# RNA-binding protein 8A (Rbm8a), Rattus norvegicus

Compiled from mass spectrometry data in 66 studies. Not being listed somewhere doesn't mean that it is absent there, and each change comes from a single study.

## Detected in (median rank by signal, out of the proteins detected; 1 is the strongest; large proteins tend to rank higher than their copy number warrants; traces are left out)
heart primordium; no. 810 of 7200 (1 study)
INS-1 832/13 cells; no. 600 of 3200 (1 study)
INS-1E cells; no. 910 of 6300 (2 studies)
INS-1 cells; no. 820 of 5000 (1 study)
primitive heart tube; no. 1100 of 7100 (1 study)
thymus; no. 820 of 3800 (1 study)
astrocytes; no. 890 of 3700 (1 study)
spleen; no. 780 of 2600 (1 study)
bone marrow mesenchymal stromal cells; no. 1400 of 7300 (1 study)
testis; no. 890 of 3000 (4 studies, 790 to 1900)
ovary; no. 800 of 2400 (1 study)
atrial cardiomyocytes; no. 1100 of 4400 (1 study)
glomerulus; no. 1300 of 6200 (1 study)
ependymal cells; no. 600 of 1100 (1 study)
cerebral cortex; no. 1200 of 3900 (1 study)
lung; no. 1400 of 5100 (3 studies, 1000 to 1400)
submandibular gland; no. 1400 of 4700 (1 study)
RCS cells; no. 1200 of 3400 (1 study)
kidney tubules; no. 1600 of 5900 (1 study)
oligodendrocyte precursor cells; no. 1300 of 3400 (1 study)
PC12 cells; no. 1400 of 3600 (3 studies, 710 to 1600)
kidney; no. 1700 of 5100 (5 studies, 1300 to 2300)
cultured neuronal cells; no. 1900 of 6300 (1 study)
C6 cells; no. 900 of 1300 (1 study)
cortical neurons; no. 1600 of 3300 (2 studies, 1200 to 1900)
liver; no. 1700 of 3700 (7 studies, 1400 to 2800)
colon; no. 1200 of 1800 (1 study)
skeletal muscle; no. 1600 of 3400 (1 study)
brain; no. 2000 of 3900 (3 studies, 1800 to 2000)
heart left ventricle; no. 2000 of 3900 (1 study)
lateral septum; no. 2000 of 3800 (1 study)
cardiomyocytes; no. 2300 of 4700 (2 studies, 1000 to 3600)
heart; no. 2300 of 4500 (6 studies, 1100 to 3000)
cardiomyocyte-neuron co-culture; no. 1700 of 2500 (1 study)
spinal cord; no. 2800 of 6200 (3 studies, 2000 to 3700)
medial amygdala; no. 2500 of 4500 (1 study)
trigeminal ganglion; no. 2600 of 4800 (1 study)
left atrium; no. 2800 of 5600 (1 study)
hippocampus; no. 2900 of 5600 (5 studies, 2100 to 3300)
right atrium; no. 2900 of 5700 (1 study)
medial prefrontal cortex; no. 2600 of 4500 (1 study)
nucleus accumbens; no. 3100 of 5900 (2 studies, 2900 to 3400)
left ventricle; no. 3100 of 5400 (1 study)
right ventricle; no. 3100 of 5300 (1 study)
neurointermediate lobe of pituitary; no. 4200 of 7300 (2 studies, 3800 to 4500)
frontal cortex; no. 4400 of 6700 (1 study)
NR8383 cells; no. 4200 of 6000 (1 study)

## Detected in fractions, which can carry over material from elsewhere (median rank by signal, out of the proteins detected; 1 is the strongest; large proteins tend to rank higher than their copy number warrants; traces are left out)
forebrain, nucleus; no. 68 of 850 (1 study)
INS-1E cells, nucleus; no. 510 of 9300 (1 study)
INS-1E cells, cytoplasm; no. 480 of 6800 (1 study)
spermatids, manchette; no. 360 of 1700 (1 study)
PC12 cells, culture medium; no. 450 of 1900 (1 study)
cultured neuronal cells, culture medium; no. 760 of 2900 (1 study)
INS-1E cells, membranes; no. 2200 of 9300 (1 study)

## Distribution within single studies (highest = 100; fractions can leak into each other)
testis 100, spleen 78, lung 56, kidney 38, down to skeletal muscle 17
testis 100, lung 48, kidney 36, skeletal muscle 35
fractions of INS-1E cells: nucleus 100, cytoplasm 88, whole 31, membranes 10

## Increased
spontaneously hypertensive vs Wistar Kyoto rats, both 30 weeks old — frontal cortex of 30-week-old rats — 2.1x (n=4)
spontaneously hypertensive vs Wistar Kyoto rats, both 40 weeks old — frontal cortex of 40-week-old rats — 1.9x (n=4)

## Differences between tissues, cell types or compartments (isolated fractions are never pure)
cytoplasm vs total lysate — Rattus norvegicus INS-1E cells — 2.1x higher (n=3)
membrane fraction vs total lysate — Rattus norvegicus INS-1E cells — 4x lower (n=3)
nucleus vs total lysate — Rattus norvegicus INS-1E cells — 3x higher (n=3)
testis vs liver, both fresh frozen — Rattus norvegicus — 2.6x higher (n=4)
testis vs kidney — Rattus norvegicus — 2.8x higher (n=4)

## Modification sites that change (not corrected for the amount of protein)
S166 and/or S168 phosphorylation (Q27W01): hyperosmotic stress vs untreated — differentiated rat L6 myotubes — 13x lower (n=3)
S42 phosphorylation (Q27W01): thapsigargin vs untreated — differentiated rat L6 myotubes — quantified only in thapsigargin (n=4)